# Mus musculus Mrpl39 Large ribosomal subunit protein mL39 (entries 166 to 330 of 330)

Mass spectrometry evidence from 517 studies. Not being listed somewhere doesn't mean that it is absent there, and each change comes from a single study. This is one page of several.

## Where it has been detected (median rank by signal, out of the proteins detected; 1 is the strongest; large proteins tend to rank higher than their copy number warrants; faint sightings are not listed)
- mixed forebrain culture | rank 2200 of 3300 (1 study)
- spinal cord macrophages | rank 3500 of 8400 (1 study)
- bone marrow pro/pre-B cells | rank 2500 of 4200 (1 study)
- ovary | rank 3200 of 6900 (2 studies, 2900 to 3400)
- MIN6 cells | rank 3500 of 8300 (1 study)
- gastrocnemius muscle | rank 2500 of 4100 (3 studies, 1900 to 2700)
- sperm | rank 2700 of 4700 (2 studies, 2500 to 2900)
- pancreatic islets | rank 3600 of 8400 (3 studies, 3000 to 4200)
- embryonic cerebral cortex | rank 3100 of 6200 (2 studies)
- visceral adipose tissue | rank 3200 of 6300 (2 studies, 2600 to 3700)
- cecum | rank 2600 of 4200 (1 study)
- pancreatic epithelial cells | rank 2900 of 5400 (1 study)
- intestinal crypts | rank 2600 of 4100 (1 study)
- morula | rank 2600 of 4300 (2 studies, 1900 to 3400)
- MEF cells | rank 2900 of 5100 (1 study)
- NCU10K cells | rank 2400 of 3600 (1 study)
- pelvis | rank 3200 of 6100 (1 study)
- bone marrow | rank 3600 of 7600 (2 studies, 3100 to 4000)
- forebrain excitatory neurons | rank 2800 of 4700 (1 study)
- hypothalamus | rank 3500 of 7100 (3 studies, 3000 to 3800)
- Paneth cells | rank 2800 of 4600 (1 study)
- prefrontal cortex | rank 3300 of 6200 (3 studies, 2900 to 3600)
- epididymal white adipose tissue | rank 3200 of 6100 (2 studies, 3000 to 3500)
- nucleus accumbens | rank 3100 of 5400 (1 study)
- glomeruli | rank 4200 of 9700 (1 study)
- lung tumor | rank 3000 of 5000 (2 studies, 2900 to 3100)
- striatum | rank 3300 of 6100 (6 studies, 2500 to 4900)
- aorta | rank 2900 of 4400 (3 studies, 2100 to 3300)
- sublingual gland | rank 2700 of 3900 (1 study)
- γδT17 cells | rank 3400 of 6100 (1 study)
- thoracic aorta | rank 3900 of 7900 (1 study)
- Paneth cells (Mus musculus with Salmonella enterica) | rank 3000 of 4600 (1 study)
- marginal zone B cells | rank 3100 of 4900 (1 study)
- intestine | rank 3900 of 7800 (2 studies, 3100 to 4800)
- splenic marginal zone B cells | rank 3100 of 4900 (1 study)
- preosteoclasts | rank 3300 of 5600 (1 study)
- microglia | rank 3700 of 6800 (4 studies, 2100 to 4400)
- femur | rank 3500 of 6200 (1 study)
- neocortex | rank 3200 of 5100 (1 study)
- AML cells | rank 3400 of 5600 (1 study)
- retina | rank 3500 of 5800 (1 study)
- paw skin | rank 3800 of 6900 (2 studies, 3300 to 4300)
- gonadal white adipocytes | rank 4000 of 7600 (1 study)
- peritoneal macrophages | rank 3900 of 6800 (1 study)
- midbrain | rank 3300 of 5100 (1 study)
- glomerulus | rank 3400 of 5300 (2 studies, 2900 to 3900)
- pancreas | rank 4100 of 7400 (2 studies, 3700 to 4500)
- forearm bone | rank 3900 of 6400 (1 study)
- skin fibroblasts | rank 3700 of 5400 (1 study)
- spinal cord neural stem cells | rank 3700 of 5400 (1 study)
- sciatic nerve | rank 3900 of 5800 (2 studies, 3100 to 4700)
- lung | rank 4300 of 7000 (9 studies, middle half 2400 to 5400)
- muscle stem cells | rank 4300 of 6900 (1 study)
- mast cells | rank 4300 of 6600 (1 study)
- cortex | rank 4500 of 6700 (1 study)

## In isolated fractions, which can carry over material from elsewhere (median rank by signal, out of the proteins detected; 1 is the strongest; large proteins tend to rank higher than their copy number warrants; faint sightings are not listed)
- macrophages, ribosomes | rank 200 of 1400 (1 study)
- neocortex, 80S ribosomes | rank 340 of 2200 (1 study)
- heart, mitochondria | rank 360 of 1500 (4 studies, 250 to 480)
- brown adipocytes, mitochondria | rank 530 of 3200 (1 study)
- mesothelial cells, membranes | rank 740 of 6000 (1 study)
- brown adipose tissue, mitochondria | rank 690 of 4300 (1 study)
- neocortex, polysomes | rank 530 of 2000 (1 study)
- brain endothelial cells, extracellular vesicles | rank 910 of 4900 (1 study)
- heart, decellularized extracellular matrix | rank 690 of 2600 (1 study)
- small intestinal epithelial cells, membranes | rank 1100 of 6400 (1 study)
- kidney, nuclear extract | rank 1200 of 7200 (1 study)
- liver, nuclear extract | rank 1200 of 6500 (1 study)
- heart, membranes | rank 1000 of 3800 (2 studies, 800 to 1300)
- gastrocnemius muscle, soluble fraction | rank 1200 of 4300 (1 study)
- heart left ventricle, soluble fraction | rank 1400 of 5500 (1 study)
- C2C12 cells, cytoplasm | rank 1700 of 6900 (1 study)
- hippocampus, synaptosomes | rank 1900 of 8100 (1 study)
- embryonic stem cells, nucleus | rank 1800 of 6700 (1 study)
- cerebral cortex, synaptosomes | rank 2000 of 8100 (1 study)
- cerebral cortex, synaptoneurosomes | rank 2200 of 8600 (1 study)
- bone marrow, membranes | rank 2200 of 8500 (1 study)

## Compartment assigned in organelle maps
- mitochondrion | cortical neurons, primary neurons, liver, E14TG2a cells, RAW264.7 cells

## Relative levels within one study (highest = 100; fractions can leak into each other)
- left ventricle 100, right ventricle 79, left atrium 52, right atrium 36
- kidney 100, liver 87, brain 53
- kidney 100, lung 26, thymus 21, spleen 18
- blastocyst 100, 8-cell embryo 51, morula 37, MII oocytes 26, down to 4-cell embryo 25
- BV-2 cells 100, cultured microglia 39, microglia 8
- kidney 100, liver 90, brain 54
- heart 100, kidney 68, large intestine 51, skeletal muscle 44, down to lung 17
- dorsal root ganglion 100, dorsal spinal cord 99, paw skin 96, sciatic nerve 48
- fractions of 4T1 cells: motile vesicles 100, blebbisomes 68, 2800 g pellet 15, large extracellular vesicles 5, down to small extracellular vesicles 1

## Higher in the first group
- mouse oocytes and preimplantation embryos | 8-cell embryo vs 4-cell embryo | 1.9× (n=3)
- CD19+ B cells sorted from lymph nodes of adult C57BL/6 mice | LPS and IL-4 (24 h) vs naive | 1.6× (n=3)
- B cells purified from lymph nodes of adult C57BL/6 mice | anti-CD40 + IL-4 (40 h) vs naive | 1.7× (n=3)
- B cells purified from lymph nodes of adult C57BL/6 mice | anti-IgM (40 h) vs naive | 2.1× (n=3)
- B cells purified from lymph nodes of adult C57BL/6 mice | anti-IgM + anti-CD40 (40 h) vs naive | 2.3× (n=3)
- B cells purified from lymph nodes of adult C57BL/6 mice | anti-IgM + anti-CD40 + IL-4 (40 h) vs naive | 2.1× (n=3)
- B cells purified from lymph nodes of adult C57BL/6 mice | anti-IgM + IL-4 (40 h) vs naive | 1.9× (n=3)
- blastocysts from C57BL/6J female x PWK/PhJ male mice, cultured in vitro from 8-cell embryos vs full-grown oocytes of C57BL/6J female mice | blastocyst vs full-grown oocyte | quantified only in Blastocyst (n=2)
- flow-sorted bone marrow neutrophils of adult mice | Candida albicans infection (5 days) vs PBS injection | quantified only in C. albicans infected (n=3)
- CD8+ T cells from wild-type mice | CD3/CD28 stimulation for 48 h vs not stimulated, Foxk1 knockout | 1.8× (n=4)
- mouse embryonic fibroblasts and early iPSC colonies during reprogramming with Yamanaka factors | CYLD-deficient vs wild-type, day 3 of reprogramming | 1.7× (n=3)
- mouse embryonic fibroblasts and early iPSC colonies during reprogramming with Yamanaka factors | CYLD-deficient vs wild-type, day 4 of reprogramming | 1.9× (n=3)
- mouse embryonic fibroblasts and early iPSC colonies during reprogramming with Yamanaka factors | day 3 vs day 0 of reprogramming, CYLD-deficient | 1.7× (n=3)
- immortalized mouse embryonic fibroblasts | Clpp knockout plus Lonp1 knockdown vs control | 2× (n=3)
- immortalized mouse embryonic fibroblasts | Lonp1 siRNA knockdown vs non-targeting siRNA, both in Clpp knockout cells | 1.6× (n=3)
- ribosome-associated proteins enriched by RAPIDASH from mouse E14 embryonic stem cells vs ribosome-containing sucrose cushion pellet from mouse E14 embryonic stem cells | RAPIDASH eluate vs sucrose cushion pellet | 1.4× (n=3)
- gastrocnemius muscle of adult male mice | COX10 knockout vs wild type | 2.9× (n=3)
- mitochondria isolated from hearts of mice | intermittent time-restricted feeding vs ad libitum feeding, in wild type | 2× (n=4)
- heart of young mice | cardiac-specific Cox10 knockout vs wild type | 1.4× (n=5)
- Percoll-purified mitochondria from hearts of mice | Lrpprc knockout vs control | 1.9× (n=3)
- mouse HL-1 cardiomyocyte cells | hypoxia (10% O2) 24 h vs normoxia | 4.6× (n=3)
- kidney of C57BL/6J mice | 4 weeks vs 1 week of age | 1.6× (n=10)
- mitochondria isolated from liver of adult C3H/HeJ mice | DEN-induced tumor vs saline-treated liver | 1.6× (n=8)
- liver of mice | liver-specific Lonp1 knockout vs wild type | 1.5× (n=3)
- oocyte-like cells (mini-oocytes) induced in culture from mouse embryonic stem cells vs fully grown oocytes collected from ovaries of mice | 4F mini-oocytes (day 21) vs in vivo fully grown oocytes | 2.8× (n=3)
- oocyte-like cells (mini-oocytes) induced in culture from mouse embryonic stem cells vs fully grown oocytes collected from ovaries of mice | 8F mini-oocytes (day 21) vs in vivo fully grown oocytes | 3.1× (n=3)
- naive CD4+ T cells purified from spleens of mice | 24 h activation with anti-CD3/CD28 vs resting, young mice | 3.4× (n=3)
- primary hepatocytes isolated from liver of adult male C57BL/6NTac mice and 2D-cultured vs liver of adult male C57BL/6NTac mice | 24 h 2D culture of primary hepatocytes vs whole liver | 2× (n=8)
- subcutaneous white adipose tissue of male C57BL/6J mice | cold (5 °C) vs thermoneutral (30 °C), 3 weeks | 2.8× (n=5)

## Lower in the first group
- crude mitochondrial fraction from brown adipose tissue of adult mice | cold (6 °C) for 7 days vs thermoneutrality (30 °C) | quantified only in thermoneutral (n=3)
- brown adipose tissue of adult mice | germline Ucp1 knockout vs wild type | 1.4× (n=8)
- interscapular brown adipose tissue of mice | high-fat diet vs normal chow diet | 1.3× (n=4)
- in vitro activated cytotoxic T lymphocytes from mouse, maintained in IL-2 | Usp30 knockout vs wild type, IL-2 maintained | 2.2× (n=4)
- in vitro activated cytotoxic T lymphocytes from mouse, maintained in IL-2 | Usp30 knockout vs wild type, both restimulated with anti-CD3 for 4.5 h | 2.3× (n=4)
- in vitro activated cytotoxic T lymphocytes from mouse, maintained in IL-2 | Usp30 knockout vs wild type, both restimulated with anti-CD3 for 4.5 h plus cycloheximide | 2.6× (n=4)
- ultrapure mitochondria isolated from hearts of 11-week-old mice | Ssbp1 knockout vs control | 1.6× (n=5)
- ultrapure mitochondria isolated from hearts of 17-week-old mice | Ssbp1 knockout vs control | 2× (n=5)
- Percoll-purified mitochondria from hearts of mice | Polrmt knockout vs control | 15× (n=9)
- Percoll-purified mitochondria from hearts of mice | Twnk knockout vs control | 7.4× (n=3)
- NP-40 soluble fraction of left ventricles of 14-17 week old mice | Rbm20 P635L knock-in vs wild type | 1.3× (n=6)
- NP-40 soluble fraction of left ventricles of 14-17 week old mice | Rbm20 R636Q knock-in vs wild type | 1.4× (n=6)
- neutrophils differentiated from mouse Hoxb8 cells for 4 days vs mouse Hoxb8 cell-derived progenitors, before differentiation | day 4 neutrophils vs day 0 progenitors, control cells | 2.7× (n=3)
- immortalized bone-marrow-derived macrophages from mice | Pam3CSK4 (100 ng/mL, 6 h) vs untreated | 2.8× (n=3)
- immortalized bone-marrow-derived macrophages from mice | Pam3CSK4 priming then transfected Kdo2-lipid A vs untreated | 1.8× (n=3)
- immortalized bone-marrow-derived macrophages from mice | Pam3CSK4 priming then transfected lipid IVa vs untreated | 3.4× (n=3)
- kidney of adult mice | unilateral ureteral obstruction vs sham operation | quantified only in Sham (n=5)
- liver tissue of adult male C57BL/6N mice on a chow diet | IMT vs vehicle, both on a chow diet | 3.9× (n=3)
- liver tissue of adult male C57BL/6N mice on a high-fat diet | IMT vs vehicle, both on a high-fat diet | 4.1× (n=3)
- ultrapure mitochondria isolated from liver of adult male C57BL/6N mice on a chow diet | IMT vs vehicle, both on a chow diet | 5.7× (n=3)
- ultrapure mitochondria isolated from liver of adult male C57BL/6N mice on a high-fat diet | IMT vs vehicle, both on a high-fat diet | 5.7× (n=3)
- matrix vesicles isolated from extracellular matrix of MC3T3-E1 mouse osteoblast cultures | day 21 vs day 7 of osteogenic differentiation | 1.4× (n=3)
- purified monocytic myeloid-derived suppressor cells differentiated ex vivo from bone marrow of C57BL/6 mice vs ex vivo differentiated bone marrow-derived myeloid cells of C57BL/6 mice cultured in B16F0-MCSF conditioned medium | monocytic MDSC vs TAM | 26× (n=3)
- mouse NIH-3T3 fibroblasts | valinomycin with oleic acid vs valinomycin alone | quantified only in Valinomycin (n=3)
- oocytes isolated from mouse ovaries | postnatal day 15 vs day 10 | 2.9× (n=6)
- right ventricle of mice | Pkp2 conditional knockout vs control | 1.4× (n=5)
- skeletal muscle of C57BL/6N mice | CAG-TFAM overexpression vs control | 4.1× (n=4)

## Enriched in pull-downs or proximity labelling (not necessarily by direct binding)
- APEX2 proximity-labelling streptavidin pull-downs from mouse C2C12 myoblasts | Twinkle-APEX2 vs empty vector | quantified only in Twinkle-APEX2 (n=3)
- streptavidin pull-downs of biotin-tetrazine clicked proteins from mouse DC2.4 dendritic cells | 10 µM sterculic acid vs vehicle, no LPS | 2.3× (n=3)
- streptavidin pull-downs of biotin-tetrazine clicked proteins from mouse DC2.4 dendritic cells | 10 µM sterculic acid vs vehicle, both after 100 ng/mL LPS for 24 h | 2.6× (n=3)
- streptavidin pull-downs from biotin-labelled mouse IMCD3 cells | cilia-targeted BioID2 vs BioID2 alone, both wild type | 2.2× (n=6, technical repeats)
- streptavidin pull-downs from mouse IMCD3 cells expressing BioID2 fusion constructs | cilia-targeted BioID2 vs BioID2 alone, in Dlg1 knockout cells | 2.1× (n=6, technical repeats)
- antibody-guided proximity-labeling pull-downs from mouse RAW264.7 macrophage cells | SSBP1 antibody vs PABPC1 antibody | 2.6× (n=3)

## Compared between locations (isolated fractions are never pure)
- extracellular vesicles from mouse 4T1 breast cancer cells | MoVes vs small EVs | 140× higher (n=3)
- extracellular vesicles from mouse 4T1 breast cancer cells | MoVes vs large EVs | 19× higher (n=3)
- Mus musculus | kidney vs brain | 1.9× higher (n=2)
- Mus musculus | kidney vs brain | 1.8× higher (n=2)
- heart tissue of mice | left atrium vs left ventricle | 1.9× lower (n=3)
- Mus musculus mitochondria | liver vs heart | 1.7× lower (n=5)
- Mus musculus | liver vs brain | 1.6× higher (n=2)
- Mus musculus | liver vs brain | 1.7× higher (n=2)
- Mus musculus | lung vs kidney | 4.3× lower (n=3)
- Mus musculus nuclear extract | lung vs liver, ZT7 | 2.7× lower (n=3)
- Mus musculus nuclear extract | lung vs liver, ZT10 | 4.2× lower (n=3)
- Mus musculus | pDC vs cDC2 | 1.8× lower (n=4)
- Mus musculus | preCFU-E vs preMegE, both wild type | 1.5× higher (n=3)
- heart tissue of mice | right atrium vs right ventricle | 2.2× lower (n=3)
- Mus musculus | epithelial cell-enriched fraction vs whole jejunum tissue | 1.7× higher (n=9)
- Mus musculus T-cell blasts | TIS vs parental cell lysate | 140× lower (n=3)
- Mus musculus T-cell blasts | exosomes vs parental cell lysate | quantified only in CD8 T cells (n=3)